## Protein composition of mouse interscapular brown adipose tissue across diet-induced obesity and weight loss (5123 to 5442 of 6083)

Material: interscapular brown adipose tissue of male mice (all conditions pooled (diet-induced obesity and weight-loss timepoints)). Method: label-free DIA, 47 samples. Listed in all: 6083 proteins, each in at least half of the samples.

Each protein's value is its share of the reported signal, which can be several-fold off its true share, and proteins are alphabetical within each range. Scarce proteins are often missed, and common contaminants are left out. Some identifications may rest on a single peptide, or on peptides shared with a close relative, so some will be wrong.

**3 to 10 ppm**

| Gene name | Protein id | Name |
| --- | --- | --- |
| Aagab | Q8R2R3 | Alpha- and gamma-adaptin-binding protein p34 |
| Ablim2 | Q8BL65 | Actin-binding LIM protein 2 |
| Adgrf5 | G5E8Q8 | Adhesion G protein-coupled receptor F5 |
| Agap3 | Q8VHH5 | Arf-GAP with GTPase, ANK repeat and PH domain-containing protein 3 |
| Aif1 | O70200 | Allograft inflammatory factor 1 |
| Aif1l | Q9EQX4 | Allograft inflammatory factor 1-like |
| Alg1 | Q921Q3 | Chitobiosyldiphosphodolichol beta-mannosyltransferase |
| Amy2a5 | P00688 | Pancreatic alpha-amylase 2a5 |
| Anapc7 | Q9WVM3 | Anaphase-promoting complex subunit 7 |
| Ankh | Q9JHZ2 | Mineralization regulator ANKH |
| Ankrd44 | B2RXR6 | Serine/threonine-protein phosphatase 6 regulatory ankyrin repeat subunit B |
| Ankrd9 | Q8BH83 | Ankyrin repeat domain-containing protein 9 |
| Ano1 | Q8BHY3 | Anoctamin-1 |
| Ap5b1 | Q3TAP4 | AP-5 complex subunit beta-1 |
| Aqr | Q8CFQ3 | RNA helicase aquarius |
| Arfgef1 | G3X9K3 | Brefeldin A-inhibited guanine nucleotide-exchange protein 1 |
| Arl10 | Q9QXJ4 | ADP-ribosylation factor-like protein 10 |
| Armc8 | Q9DBR3 | Armadillo repeat-containing protein 8 |
| Art1 | Q60935 | GPI-linked NAD(P)(+)--arginine ADP-ribosyltransferase 1 |
| Asap2 | Q7SIG6 | Arf-GAP with SH3 domain, ANK repeat and PH domain-containing protein 2 |
| Atg13 | Q91YI1 | Autophagy-related protein 13 |
| Atg2a | Q6P4T0 | Autophagy-related protein 2 homolog A |
| B4galt7 | Q8R087 | Beta-1,4-galactosyltransferase 7 |
| Bag4 | Q8CI61 | BAG family molecular chaperone regulator 4 |
| Becn1 | O88597 | Beclin-1 |
| Bloc1s3 | Q5U5M8 | Biogenesis of lysosome-related organelles complex 1 subunit 3 |
| Bop1 | P97452 | Ribosome biogenesis protein BOP1 |
| Brd4 | Q9ESU6 | Bromodomain-containing protein 4 |
| Bsdc1 | Q80Y55 | BSD domain-containing protein 1 |
| Bysl | O54825 | Bystin |
| Cadm4 | Q8R464 | Cell adhesion molecule 4 |
| Camsap2 | Q8C1B1 | Calmodulin-regulated spectrin-associated protein 2 |
| Capn3 | Q64691 | Calpain-3 |
| Cbx5 | Q61686 | Chromobox protein homolog 5 |
| Cdk4 | P30285 | Cyclin-dependent kinase 4 |
| Ceacam2 | Q925P2 | Cell adhesion molecule CEACAM2 |
| Cebpa | P53566 | CCAAT/enhancer-binding protein alpha |
| Cnnm3 | Q32NY4 | Metal transporter CNNM3 |
| Cnot10 | Q8BH15 | CCR4-NOT transcription complex subunit 10 |
| Cog8 | Q9JJA2 | Conserved oligomeric Golgi complex subunit 8 |
| Ctdp1 | Q7TSG2 | RNA polymerase II subunit A C-terminal domain phosphatase |
| Ctif | Q6PEE2 | CBP80/20-dependent translation initiation factor |
| Cwc22 | Q8C5N3 | Pre-mRNA-splicing factor CWC22 homolog |
| Cybb | Q61093 | NADPH oxidase 2 |
| Cyp2a5 | P20852 | Cytochrome P450 2A5 |
| Cyp2f2 | P33267 | Cytochrome P450 2F2 |
| D8Ertd738e | Q8R1F0 | Leydig cell tumor 10 kDa protein homolog |
| Daglb | Q91WC9 | Diacylglycerol lipase-beta |
| Dclk1 | Q9JLM8 | Serine/threonine-protein kinase DCLK1 |
| Ddx28 | Q9CWT6 | Probable ATP-dependent RNA helicase DDX28 |
| Ddx41 | Q91VN6 | Probable ATP-dependent RNA helicase DDX41 |
| Dhrsx | Q8VBZ0 | Polyprenol dehydrogenase |
| Dnajc2 | P54103 | DnaJ homolog subfamily C member 2 |
| Dnajc9 | Q91WN1 | DnaJ homolog subfamily C member 9 |
| Dohh | Q99LN9 | Deoxyhypusine hydroxylase |
| Dync2h1 | Q45VK7 | Cytoplasmic dynein 2 heavy chain 1 |
| Eapp | Q5BU09 | E2F-associated phosphoprotein |
| Eif4g3 | Q80XI3 | Eukaryotic translation initiation factor 4 gamma 3 |
| Epb41l3 | Q9WV92 | Band 4.1-like protein 3 |
| Epb41l5 | Q8BGS1 | Band 4.1-like protein 5 |
| Exosc1 | Q9DAA6 | Exosome complex component CSL4 |
| Exosc3 | Q7TQK4 | Exosome complex component RRP40 |
| Fastk | Q9JIX9 | Fas-activated serine/threonine kinase |
| Fgd5 | Q80UZ0 | FYVE, RhoGEF and PH domain-containing protein 5 |
| Fibp | Q9JI19 | Acidic fibroblast growth factor intracellular-binding protein |
| Gigyf2 | Q6Y7W8 | GRB10-interacting GYF protein 2 |
| Gramd4 | Q8CB44 | GRAM domain-containing protein 4 |
| Grb14 | Q9JLM9 | Growth factor receptor-bound protein 14 |
| Gtf3c1 | Q8K284 | General transcription factor 3C polypeptide 1 |
| Gtpbp10 | Q8K013 | GTP-binding protein 10 |
| Gtpbp4 | Q99ME9 | GTP-binding protein 4 |
| H3c2 | P84228 | Histone H3.2 |
| Hip1r | Q9JKY5 | Huntingtin-interacting protein 1-related protein |
| Hps3 | Q91VB4 | BLOC-2 complex member HPS3 |
| Hyal2 | O35632 | Hyaluronidase-2 |
| Igfals | P70389 | Insulin-like growth factor-binding protein complex acid labile subunit |
| Il6st | Q00560 | Interleukin-6 receptor subunit beta |
| Ilrun | Q3TT38 | Protein ILRUN |
| Ints12 | Q9D168 | Integrator complex subunit 12 |
| IntS13 | Q8QZV7 | Integrator complex subunit 13 |
| Ints14 | Q8R3P6 | Integrator complex subunit 14 |
| Ints9 | Q8K114 | Integrator complex subunit 9 |
| Irak3 | Q8K4B2 | Interleukin-1 receptor-associated kinase 3 |
| Irak4 | Q8R4K2 | Interleukin-1 receptor-associated kinase 4 |
| Islr | Q6GU68 | Immunoglobulin superfamily containing leucine-rich repeat protein |
| Itgam | P05555 | Integrin alpha-M |
| Itpkc | Q7TS72 | Inositol-trisphosphate 3-kinase C |
| Kif3a | P28741 | Kinesin-like protein KIF3A |
| Kptn | Q8VCX6 | KICSTOR complex protein kaptin |
| Lmod3 | E9QA62 | Leiomodin-3 |
| Lmtk2 | Q3TYD6 | Serine/threonine-protein kinase LMTK2 |
| Lrmda | Q9D9B4 | Leucine-rich melanocyte differentiation-associated protein |
| Lrrfip1 | Q3UZ39 | Leucine-rich repeat flightless-interacting protein 1 |
| Lyar | Q08288 | Cell growth-regulating nucleolar protein |
| Mafb | P54841 | Transcription factor MafB |
| Map1a | Q9QYR6 | Microtubule-associated protein 1A |
| Mapk8 | Q91Y86 | Mitogen-activated protein kinase 8 |
| Mapk8ip3 | Q9ESN9 | C-Jun-amino-terminal kinase-interacting protein 3 |
| Mau2 | Q9D2X5 | MAU2 chromatid cohesion factor homolog |
| Mblac1 | Q8BWY4 | Metallo-beta-lactamase domain-containing protein 1 |
| Mcl1 | P97287 | Induced myeloid leukemia cell differentiation protein Mcl-1 homolog |
| Mettl13 | Q91YR5 | eEF1A lysine and N-terminal methyltransferase |
| Mfsd5 | Q921Y4 | Molybdate-anion transporter |
| Mical3 | Q8CJ19 | [F-actin]-monooxygenase MICAL3 |
| Micos10 | Q7TNS2 | MICOS complex subunit Mic10 |
| Mmrn2 | A6H6E2 | Multimerin-2 |
| Mon1b | Q8BMQ8 | Vacuolar fusion protein MON1 homolog B |
| Morf4l1 | P60762 | Mortality factor 4-like protein 1 |
| Mrm3 | Q5ND52 | rRNA methyltransferase 3, mitochondrial |
| Msh2 | P43247 | DNA mismatch repair protein Msh2 |
| Msto1 | Q2YDW2 | Protein misato homolog 1 |
| Mterf4 | Q8BVN4 | Transcription termination factor 4, mitochondrial |
| Mthfd2l | D3YZG8 | Bifunctional methylenetetrahydrofolate dehydrogenase/cyclohydrolase 2, mitochondrial |
| Mtrf1 | Q8K126 | Peptide chain release factor 1, mitochondrial |
| Myo5b | P21271 | Unconventional myosin-Vb |
| Nat9 | Q3UG98 | Alpha/beta-tubulin-N-acetyltransferase 9 |
| Nckipsd | Q9ESJ4 | NCK-interacting protein with SH3 domain |
| Nexn | Q7TPW1 | Nexilin |
| Nf1 | Q04690 | Neurofibromin |
| Nhsl2 | B1AXH1 | NHS-like protein 2 |
| Nipa1 | Q8BHK1 | Magnesium transporter NIPA1 |
| Nrac | Q8BNX7 | Nutritionally-regulated adipose and cardiac-enriched protein |
| Nrbp1 | Q99J45 | Nuclear receptor-binding protein |
| Nt5dc1 | Q8C5P5 | 5'-nucleotidase domain-containing protein 1 |
| Nup210 | Q9QY81 | Nuclear pore membrane glycoprotein 210 |
| P33monox | Q9DBN4 | Putative monooxygenase p33MONOX |
| Pals1 | Q9JLB2 | Protein PALS1 |
| Pcyox1l | Q8C7K6 | Prenylcysteine oxidase 1-like |
| Pes1 | Q9EQ61 | Pescadillo homolog |
| Plpp1 | Q61469 | Phospholipid phosphatase 1 |
| Poldip3 | Q8BG81 | Polymerase delta-interacting protein 3 |
| Polg | P54099 | DNA polymerase subunit gamma-1 |
| Polg2 | Q9QZM2 | DNA polymerase subunit gamma-2 |
| Ppil2 | Q9D787 | RING-type E3 ubiquitin-protein ligase PPIL2 |
| Ppp1r11 | Q8K1L5 | E3 ubiquitin-protein ligase PPP1R11 |
| Ppp4r3a | Q6P2K6 | Serine/threonine-protein phosphatase 4 regulatory subunit 3A |
| Prr33 | Q8C494 | Proline-rich protein 33 |
| Ptpn12 | P35831 | Tyrosine-protein phosphatase non-receptor type 12 |
| Rab11fip5 | Q8R361 | Rab11 family-interacting protein 5 |
| Radil | Q69Z89 | Ras-associating and dilute domain-containing protein |
| Ralgapa1 | Q6GYP7 | Ral GTPase-activating protein subunit alpha-1 |
| Rbm15 | Q0VBL3 | RNA-binding protein 15 |
| Rdh10 | Q8VCH7 | Retinol dehydrogenase 10 |
| Rfc3 | Q8R323 | Replication factor C subunit 3 |
| Rgp1 | Q8BHT7 | RAB6A-GEF complex partner protein 2 |
| Rhag | Q9QUT0 | Ammonium transporter Rh type A |
| Rhoq | Q8R527 | Rho-related GTP-binding protein RhoQ |
| Rilpl1 | Q9JJC6 | RILP-like protein 1 |
| Rnf170 | Q8CBG9 | E3 ubiquitin-protein ligase RNF170 |
| Rragd | Q7TT45 | Ras-related GTP-binding protein D |
| Rtp3 | Q5QGU6 | Receptor-transporting protein 3 |
| Rufy1 | Q8BIJ7 | RUN and FYVE domain-containing protein 1 |
| Rxrb | P28704 | Retinoic acid receptor RXR-beta |
| Serac1 | Q3U213 | Protein SERAC1 |
| Serpina3g | Q5I2A0 | Serine protease inhibitor A3G |
| Serpine2 | Q07235 | Glia-derived nexin |
| Slc25a39 | Q9D8K8 | Mitochondrial glutathione transporter SLC25A39 |
| Slc38a10 | Q5I012 | Solute carrier family 38 member 10 |
| Sltm | Q8CH25 | SAFB-like transcription modulator |
| Smchd1 | Q6P5D8 | Structural maintenance of chromosomes flexible hinge domain-containing protein 1 |
| Smcr8 | Q3UMB5 | Guanine nucleotide exchange protein SMCR8 |
| Smug1 | Q6P5C5 | Single-strand selective monofunctional uracil DNA glycosylase |
| Snapc4 | Q8BP86 | snRNA-activating protein complex subunit 4 |
| Sncb | Q91ZZ3 | Beta-synuclein |
| Snw1 | Q9CSN1 | SNW domain-containing protein 1 |
| Snx8 | Q8CFD4 | Sorting nexin-8 |
| Sorl1 | O88307 | Sortilin-related receptor |
| Spart | Q8R1X6 | Spartin |
| Spire1 | Q52KF3 | Protein spire homolog 1 |
| Srgap1 | Q91Z69 | SLIT-ROBO Rho GTPase-activating protein 1 |
| Stac3 | Q8BZ71 | SH3 and cysteine-rich domain-containing protein 3 |
| Stat6 | P52633 | Signal transducer and transcription activator 6 |
| Stk33 | Q924X7 | Serine/threonine-protein kinase 33 |
| Stx1b | P61264 | Syntaxin-1B |
| Supt6h | Q62383 | Transcription elongation factor SPT6 |
| Svil | Q8K4L3 | Supervillin |
| Szrd1 | Q6NXN1 | SUZ RNA-binding domain-containing |
| Taf6 | Q62311 | Transcription initiation factor TFIID subunit 6 |
| Taf9b/Taf9 | Q6NZA9 | Transcription initiation factor TFIID subunit 9B |
| Tango2 | P54797 | Transport and Golgi organization 2 homolog |
| Taok3 | Q8BYC6 | Serine/threonine-protein kinase TAO3 |
| Tbc1d8b | A3KGB4 | TBC1 domain family member 8B |
| Tbl3 | Q8C4J7 | Transducin beta-like protein 3 |
| Tcim | Q9D915 | Transcriptional and immune response regulator |
| Tgfbrap1 | Q3UR70 | Transforming growth factor-beta receptor-associated protein 1 |
| Thbs4 | Q9Z1T2 | Thrombospondin-4 |
| Thoc7 | Q7TMY4 | THO complex subunit 7 homolog |
| Timp3 | P39876 | Metalloproteinase inhibitor 3 |
| Tm4sf1 | Q64302 | Transmembrane 4 L6 family member 1 |
| Tmed3 | Q78IS1 | Transmembrane emp24 domain-containing protein 3 |
| Tmem50b | Q9D1X9 | Transmembrane protein 50B |
| Tmem88 | Q9D0N8 | Transmembrane protein 88 |
| Tmf1 | B9EKI3 | TATA element modulatory factor |
| Tnrc6b | Q8BKI2 | Trinucleotide repeat-containing gene 6B protein |
| Trak1 | Q6PD31 | Trafficking kinesin-binding protein 1 |
| Trim2 | Q9ESN6 | Tripartite motif-containing protein 2 |
| Trim3 | Q9R1R2 | Tripartite motif-containing protein 3 |
| Triobp | Q99KW3 | TRIO and F-actin-binding protein |
| Trpv4 | Q9EPK8 | Transient receptor potential cation channel subfamily V member 4 |
| Tsc2 | Q61037 | Tuberin |
| Tspan8 | Q8R3G9 | Tetraspanin-8 |
| Ttc28 | Q80XJ3 | Tetratricopeptide repeat protein 28 |
| Ubap1 | Q8BH48 | Ubiquitin-associated protein 1 |
| Ube2g2 | P60605 | Ubiquitin-conjugating enzyme E2 G2 |
| Ube2l6 | Q9QZU9 | Ubiquitin/ISG15-conjugating enzyme E2 L6 |
| Ubr5 | Q80TP3 | E3 ubiquitin-protein ligase UBR5 |
| Vamp4 | O70480 | Vesicle-associated membrane protein 4 |
| Vav2 | Q60992 | Guanine nucleotide exchange factor VAV2 |
| Wdr20 | Q9D5R2 | WD repeat-containing protein 20 |
| Wdr73 | Q9CWR1 | Integrator complex assembly factor WDR73 |
| Wdtc1 | Q80ZK9 | WD and tetratricopeptide repeats protein 1 |
| Wipf2 | Q6PEV3 | WAS/WASL-interacting protein family member 2 |
| Xrcc5 | P27641 | X-ray repair cross-complementing protein 5 |
| Xrn1 | P97789 | 5'-3' exoribonuclease 1 |
| Zc3h11a | Q6NZF1 | Zinc finger CCCH domain-containing protein 11A |
| Zc3h18 | Q0P678 | Zinc finger CCCH domain-containing protein 18 |
| Zc3hc1 | Q80YV2 | Zinc finger C3HC-type protein 1 |
| Zfyve19 | Q9DAZ9 | Abscission/NoCut checkpoint regulator |
| Zhx3 | Q8C0Q2 | Zinc fingers and homeoboxes protein 3 |
| Znf638 | Q61464 | Zinc finger protein 638 |
| Zyg11b | Q3UFS0 | Protein zyg-11 homolog B |

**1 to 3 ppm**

| Gene name | Protein id | Protein name |
| --- | --- | --- |
| Add2 | Q9QYB8 | Beta-adducin |
| Ankib1 | Q6ZPS6 | Ankyrin repeat and IBR domain-containing protein 1 |
| Ankub1 | Q3UUE9 | Protein ANKUB1 |
| Arhgap29 | Q8CGF1 | Rho GTPase-activating protein 29 |
| Bcl2l2 | P70345 | Bcl-2-like protein 2 |
| Bmpr2 | O35607 | Bone morphogenetic protein receptor type-2 |
| C1rl | Q3UZ09 | Complement C1r subcomponent-like protein |
| Cfdp1 | O88271 | Craniofacial development protein 1 |
| Clec1a | Q8BWY2 | C-type lectin domain family 1 member A |
| Cntn1 | P12960 | Contactin-1 |
| Cobl | Q5NBX1 | Protein cordon-bleu |
| Cog2 | Q921L5 | Conserved oligomeric Golgi complex subunit 2 |
| Crlf3 | Q9Z2L7 | Cytokine receptor-like factor 3 |
| Ddx18 | Q8K363 | ATP-dependent RNA helicase DDX18 |
| Ddx20 | Q9JJY4 | Probable ATP-dependent RNA helicase DDX20 |
| Ddx50 | Q99MJ9 | ATP-dependent RNA helicase DDX50 |
| Ddx59 | Q9DBN9 | Probable ATP-dependent RNA helicase DDX59 |
| Dennd6a | Q8BH65 | Protein DENND6A |
| Dnah12 | Q3V0Q1 | Dynein axonemal heavy chain 12 |
| Dph1 | Q5NCQ5 | 2-(3-amino-3-carboxypropyl)histidine synthase subunit 1 |
| Edc3 | Q8K2D3 | Enhancer of mRNA-decapping protein 3 |
| Elmo1 | Q8BPU7 | Engulfment and cell motility protein 1 |
| Emg1 | O35130 | Ribosomal RNA small subunit methyltransferase NEP1 |
| Exd2 | Q8VEG4 | Exonuclease 3'-5' domain-containing protein 2 |
| Exosc10 | P56960 | Exosome complex component 10 |
| Exosc4 | Q921I9 | Exosome complex component RRP41 |
| Fads3 | Q9JJE7 | Fatty acid desaturase 3 |
| Fam114a1 | Q9D281 | Protein Noxp20 |
| Fem1b | Q9Z2G0 | Protein fem-1 homolog B |
| Gbp5 | Q8CFB4 | Guanylate-binding protein 5 |
| Gmds | Q8K0C9 | GDP-mannose 4,6 dehydratase |
| Gmfg | Q9ERL7 | Glia maturation factor gamma |
| Golim4 | Q8BXA1 | Golgi integral membrane protein 4 |
| Gtf2e1 | Q9D0D5 | General transcription factor IIE subunit 1 |
| Hemk1 | Q921L7 | MTRF1L release factor glutamine methyltransferase |
| Hspb7 | P35385 | Heat shock protein beta-7 |
| Klhl31 | Q8BWA5 | Kelch-like protein 31 |
| Lemd3 | Q9WU40 | Inner nuclear membrane protein Man1 |
| Lgals8 | Q9JL15 | Galectin-8 |
| Man1a1 | P45700 | Mannosyl-oligosaccharide 1,2-alpha-mannosidase IA |
| Map3k7 | Q62073 | Mitogen-activated protein kinase kinase kinase 7 |
| Map4k3 | Q99JP0 | Mitogen-activated protein kinase kinase kinase kinase 3 |
| Micall1 | Q8BGT6 | MICAL-like protein 1 |
| Myo19 | Q5SV80 | Unconventional myosin-XIX |
| Nat10 | Q8K224 | RNA cytidine acetyltransferase |
| Nol11 | Q8BJW5 | Nucleolar protein 11 |
| Notch2 | O35516 | Neurogenic locus notch homolog protein 2 |
| Nufip2 | Q5F2E7 | FMR1-interacting protein NUFIP2 |
| P01675 | P01675 | Ig kappa chain V-VI region XRPC 44 |
| Parp16 | Q7TMM8 | Protein mono-ADP-ribosyltransferase PARP16 |
| Paxbp1 | P58501 | PAX3- and PAX7-binding protein 1 |
| Pdcd2 | P46718 | Programmed cell death protein 2 |
| Pex1 | Q5BL07 | Peroxisomal ATPase PEX1 |
| Phactr4 | Q501J7 | Phosphatase and actin regulator 4 |
| Phyhd1 | Q9DB26 | Phytanoyl-CoA dioxygenase domain-containing protein 1 |
| Pi4kb | Q8BKC8 | Phosphatidylinositol 4-kinase beta |
| Plcd3 | Q8K2J0 | 1-phosphatidylinositol 4,5-bisphosphate phosphodiesterase delta-3 |
| Plekhm1 | Q7TSI1 | Pleckstrin homology domain-containing family M member 1 |
| Plxna2 | P70207 | Plexin-A2 |
| Plxnb2 | B2RXS4 | Plexin-B2 |
| Plxnc1 | Q9QZC2 | Plexin-C1 |
| Pml | Q60953 | Protein PML |
| Pnpla3 | Q91WW7 | 1-acylglycerol-3-phosphate O-acyltransferase Pnpla3 |
| Pnpla7 | A2AJ88 | Patatin-like phospholipase domain-containing protein 7 |
| Prkch | P23298 | Protein kinase C eta type |
| Ptgis | O35074 | Prostacyclin synthase |
| Rasgrp2 | Q9QUG9 | RAS guanyl-releasing protein 2 |
| Rbm12 | Q8R4X3 | RNA-binding protein 12 |
| Rbsn | Q80Y56 | Rabenosyn-5 |
| Rint1 | Q8BZ36 | RAD50-interacting protein 1 |
| Rpap1 | Q80TE0 | RNA polymerase II-associated protein 1 |
| Rpusd4 | Q9CWX4 | Pseudouridylate synthase RPUSD4, mitochondrial |
| Sap18 | O55128 | Histone deacetylase complex subunit SAP18 |
| Selenos | Q9BCZ4 | Selenoprotein S |
| Sgca | P82350 | Alpha-sarcoglycan |
| Siglec1 | Q62230 | Sialoadhesin |
| Sipa1l1 | Q8C0T5 | Signal-induced proliferation-associated 1-like protein 1 |
| Slc20a2 | Q80UP8 | Sodium-dependent phosphate transporter 2 |
| Slc24a3 | Q99PD7 | Sodium/potassium/calcium exchanger 3 |
| Slc25a25 | A2ASZ8 | Mitochondrial adenyl nucleotide antiporter SLC25A25 |
| Slc35b2 | Q91ZN5 | Adenosine 3'-phospho 5'-phosphosulfate transporter 1 |
| Slc39a11 | Q8BWY7 | Zinc transporter ZIP11 |
| Synpo2l | Q8BWB1 | Synaptopodin 2-like protein |
| Tatdn3 | Q3U1C6 | Putative deoxyribonuclease TATDN3 |
| Tex10 | Q3URQ0 | Testis-expressed protein 10 |
| Tmem175 | Q9CXY1 | Endosomal/lysosomal proton channel TMEM175 |
| Tnc | Q80YX1 | Tenascin |
| Trip6 | Q9Z1Y4 | Thyroid receptor-interacting protein 6 |
| Trmt1l | A2RSY6 | tRNA (guanine(27)-N(2))-dimethyltransferase |
| Trmt2a | Q8BNV1 | tRNA (uracil-5-)-methyltransferase homolog A |
| Trpv2 | Q9WTR1 | Transient receptor potential cation channel subfamily V member 2 |
| Tubgcp3 | P58854 | Gamma-tubulin complex component 3 |
| Tut7 | Q5BLK4 | Terminal uridylyltransferase 7 |
| Tysnd1 | Q9DBA6 | Peroxisomal leader peptide-processing protease |
| Utp6 | Q8VCY6 | U3 small nucleolar RNA-associated protein 6 homolog |
| Wdr81 | Q5ND34 | WD repeat-containing protein 81 |
| Wipi1 | Q8R3E3 | WD repeat domain phosphoinositide-interacting protein 1 |
| Zeb1/Zeb2 | Q64318 | Zinc finger E-box-binding homeobox 1 |
| Zzef1 | Q5SSH7 | Zinc finger ZZ-type and EF-hand domain-containing protein 1 |